**Protein phosphatase 1 regulatory subunit 16A (Ppp1r16a), Mus musculus [Q923M0]**

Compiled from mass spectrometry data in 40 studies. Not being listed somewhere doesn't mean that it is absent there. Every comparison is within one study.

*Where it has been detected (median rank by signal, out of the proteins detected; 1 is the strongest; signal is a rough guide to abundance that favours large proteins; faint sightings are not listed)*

* frontal cortex [no. 2500 of 4200 (1 study)]
* hippocampus [no. 3200 of 5400 (8 studies, middle half 2900 to 3500)]
* thalamus [no. 4300 of 8800 (1 study)]
* nucleus accumbens [no. 3500 of 5400 (1 study)]
* brain [no. 4100 of 7500 (10 studies, middle half 3700 to 4700)]
* hypothalamus [no. 4100 of 6700 (4 studies, 3400 to 4900)]
* prefrontal cortex [no. 4100 of 6400 (1 study)]
* cerebral cortex [no. 4200 of 6800 (4 studies, 2800 to 5500)]
* primary neurons [no. 5200 of 9200 (1 study)]
* striatum [no. 5200 of 8300 (2 studies, 5100 to 5300)]
* lung [no. 5900 of 9100 (3 studies, 5300 to 6000)]

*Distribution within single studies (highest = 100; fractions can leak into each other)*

* heart 100, brain 26, large intestine 8, lung 8

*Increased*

* brain of C57BL/6J mice; 4 weeks vs 1 week of age: 1.6× (n=9)
* primary hepatocytes isolated from mouse liver, cultured; Lrrc58 siRNA B vs scramble siRNA: 1.3× (n=5)
* kidney of C57BL/6J mice; 4 weeks vs 1 week of age: 3.1× (n=10)
* cultured primary mouse mast cells; IL-4 and IL-33 vs untreated: quantified only in IL-4 + IL-33 (n=4)

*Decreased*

* intestinal epithelial cells isolated from the colon of mice; wild-type Citrobacter rodentium infection vs uninfected: 1.5× (n=2)
* pancreas of mice; cerulein-induced acute pancreatitis vs sham: 1.6× (n=6)

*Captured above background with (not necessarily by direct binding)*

* microcystin-LR bead pull-downs from mouse embryonic fibroblasts; microcystin-LR beads vs empty beads, double knockout cells: 4.1× (n=3)

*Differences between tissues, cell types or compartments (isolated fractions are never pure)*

* Mus musculus; isolated brain endothelial cells vs full brain tissue: 2.6× lower (n=4)

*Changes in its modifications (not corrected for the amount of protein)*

* S436 phosphorylation (Q923M0): cortex of 4-6 week-old mice; TrkC D240A;D242A knock-in vs wild type: 1.5× lower (n=4)